Activating signal cointegrator 1 complex subunit 2 (ASCC2), Sus scrofa [A0A286ZQL9]

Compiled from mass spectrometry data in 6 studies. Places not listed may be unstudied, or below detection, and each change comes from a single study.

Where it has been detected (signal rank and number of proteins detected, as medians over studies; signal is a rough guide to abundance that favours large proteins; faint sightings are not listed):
- pancreatic ductal organoids	rank 2600 of 8300 (1 study)
- pancreas	rank 3600 of 6500 (2 studies, 3100 to 4000)
- lung	rank 3900 of 6100 (1 study)
- anterior pituitary cells	rank 4100 of 6400 (1 study)
- pituitary gland	rank 4300 of 6400 (1 study)